Smad1 – Mothers against decapentaplegic homolog 1, Mus musculus

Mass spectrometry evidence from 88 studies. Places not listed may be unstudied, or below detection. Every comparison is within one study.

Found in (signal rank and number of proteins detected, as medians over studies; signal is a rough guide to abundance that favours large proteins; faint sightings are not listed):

hepatoma cells; rank 2400 of 8600 (1 study)
neocortex; rank 2100 of 5100 (1 study)
mast cells; rank 2400 of 6600 (1 study)
E0771 cells; rank 2300 of 6000 (1 study)
cortical thymic epithelial cells; rank 1600 of 2900 (1 study)
embryonic cerebral cortex; rank 2500 of 6200 (2 studies, 1800 to 3300)
neuroblastoma tumor; rank 3000 of 8200 (2 studies, 2600 to 3400)
glomerulus; rank 2600 of 6300 (1 study)
retinal progenitor cells; rank 2400 of 4700 (1 study)
cortical neurons; rank 3000 of 7300 (2 studies, 2500 to 3400)
embryonic stem cells; rank 3000 of 7200 (5 studies, 2300 to 4100)
colon; rank 3600 of 9400 (2 studies, 2900 to 4300)
embryonic fibroblasts; rank 3200 of 6900 (8 studies, middle half 2500 to 3800)
thoracic aorta; rank 3400 of 7900 (1 study)
liver; rank 2900 of 5700 (10 studies, middle half 2700 to 3400)
liver sinusoidal endothelial cells; rank 3100 of 6500 (1 study)
small intestine; rank 3100 of 6000 (2 studies, 2700 to 3400)
MutuDC cells; rank 3200 of 6400 (1 study)
bEnd.3 cells; rank 3100 of 5600 (1 study)
microglia; rank 3400 of 6500 (4 studies, 2700 to 3900)
lung; rank 3800 of 7700 (4 studies, 3500 to 4200)
gonadal white adipocytes; rank 3800 of 7600 (1 study)
colon epithelium (Mus musculus with Citrobacter rodentium); rank 3600 of 6300 (1 study)
large intestine; rank 3900 of 7300 (1 study)
small cell lung cancer cells; rank 3600 of 5700 (1 study)
Hepa 1-6 cells; rank 4300 of 7800 (1 study)
MIN6 cells; rank 4400 of 8300 (1 study)
hypothalamus; rank 4100 of 6800 (2 studies, 3700 to 4500)
gonadal adipose tissue; rank 4000 of 6400 (1 study)
stomach; rank 4400 of 7700 (3 studies, 4100 to 4900)
kidney; rank 4300 of 7400 (2 studies, 3600 to 5000)
subcutaneous white adipose tissue; rank 3900 of 5900 (2 studies, 3700 to 4000)
pluripotent stem cells; rank 4200 of 7000 (1 study)
blood progenitor cells; rank 4700 of 8300 (1 study)
NIH-3T3 cells; rank 4200 of 6800 (2 studies, 4100 to 4400)
ovary; rank 4000 of 5900 (1 study)
embryo; rank 3900 of 5700 (1 study)
LM3 cells; rank 3900 of 5800 (1 study)
pancreatic cancer cells; rank 4600 of 7100 (1 study)
colon epithelial cells; rank 4600 of 6800 (1 study)
intestine; rank 5000 of 7800 (2 studies, 4600 to 5500)
IMG microglial cells; rank 5000 of 7300 (1 study)
hippocampus; rank 5000 of 7300 (3 studies, 3800 to 5700)
embryo head; rank 5100 of 7400 (1 study)
anterior presomitic mesoderm; rank 5100 of 7500 (1 study)
hippocampal neurons; rank 5500 of 8000 (1 study)
primary neurons; rank 6200 of 9200 (1 study)
glomeruli; rank 6500 of 9700 (1 study)

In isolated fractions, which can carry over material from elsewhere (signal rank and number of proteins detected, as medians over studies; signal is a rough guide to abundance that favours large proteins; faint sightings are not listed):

bone marrow, cytoplasm; rank 1300 of 8000 (1 study)
bone marrow, membranes; rank 2000 of 8500 (1 study)

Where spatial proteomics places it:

nucleus; liver

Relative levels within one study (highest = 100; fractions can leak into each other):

microglia 100, cultured microglia 24, BV-2 cells 15
fractions of neural stem cells: nucleus 100, whole 97, cytosol 36
fractions of 4T1 cells: small extracellular vesicles 100, large extracellular vesicles 20, blebbisomes 18, motile vesicles 15, down to 2800 g pellet 6

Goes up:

activated vs naive [primary B cells from mouse lymph nodes]: 2.5x (n=3)
LPS and IL-4 (24 h) vs naive [CD19+ B cells sorted from lymph nodes of adult C57BL/6 mice]: 2.2x (n=3)
anti-CD40 + IL-4 (40 h) vs naive [B cells purified from lymph nodes of adult C57BL/6 mice]: 2.1x (n=3)
anti-IgM + anti-CD40 + IL-4 (40 h) vs naive [B cells purified from lymph nodes of adult C57BL/6 mice]: 2.2x (n=3)
anti-IgM + IL-4 (40 h) vs naive [B cells purified from lymph nodes of adult C57BL/6 mice]: 3.1x (n=3)
72 h vs 0 h [mouse embryonic stem cell-derived gastruloids]: 3.8x (n=3)
MC38 liver metastases vs intact liver [decellularized and ECM-enriched liver of C57BL/6 mice]: 6.7x (n=4)
Ndufs4 knockout vs non-targeting control [allograft tumors of mouse melanoma cells grown in C57BL/6 mice]: 1.4x (n=4)
cerulein-induced acute pancreatitis vs sham [pancreas of mice]: 1.7x (n=6)
early diplotene vs late pachytene spermatocytes [sorted male germ cells from mouse testis]: 2.5x (n=3)

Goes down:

Myc knockout vs control [splenic follicular B cells from mice, sorted and activated in culture with anti-IgM and IL-4 for 24 h]: 1.6x (n=3)
Compound 27 Elovl1 inhibitor (7 days) vs vehicle [membrane fraction of bone marrow cells from INR leukemic mice co-cultured with bone marrow endothelial cells]: 1.8x (n=3)
4 weeks vs 1 week of age [brain of C57BL/6J mice]: 1.6x (n=9)
wild-type C. rodentium-attached cells (6 dpi) vs uninfected [EpCAM+ colonic epithelial cells sorted from distal colon of C57BL/6 mice]: 1.3x (n=3)
CRM12 C. rodentium-attached cells (6 dpi) vs uninfected [EpCAM+ colonic epithelial cells sorted from distal colon of C57BL/6 mice]: 1.4x (n=3)
medium from Atg7 knockout adipocytes vs medium from wild type adipocytes, both on high-fat diet [medium conditioned for 24 h by gonadal white adipose tissue adipocytes from high-fat-diet-fed mice]: 1.7x (n=4)
6-AN/Cys@ZIF-8 (24 h) vs untreated [mouse Hepa1-6 hepatoma cells]: 1.8x (n=4)
Mycobacterium tuberculosis infection (MOI 5, 24 h) vs uninfected [J774.2 mouse macrophage cells]: 2x (n=3)
4 weeks vs 1 week of age [kidney of C57BL/6J mice]: 2.3x (n=10)
IgE and IL-33 vs untreated [cultured primary mouse mast cells]: 2x (n=4)
IL-4 and IL-33 vs untreated [cultured primary mouse mast cells]: 2.4x (n=4)
IgE, IL-4 and IL-33 vs untreated [cultured primary mouse mast cells]: 3.1x (n=4)
APP NL-G-F knock-in vs wild type, 12 months old [CD11b-positive microglia isolated from cerebrum of mice]: 2x (n=3)

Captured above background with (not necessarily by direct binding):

anti-GR pull-down vs IgG pull-down, in wild-type cells [anti-GR ChIP pull-downs from mouse embryonic fibroblasts]: quantified only in wild-type GR (n=3)

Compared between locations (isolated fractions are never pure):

MoVes vs small EVs [extracellular vesicles from mouse 4T1 breast cancer cells]: 5.4x lower (n=3)
nucleus vs cytosol [mouse neural stem cells]: 2.6x higher (n=4)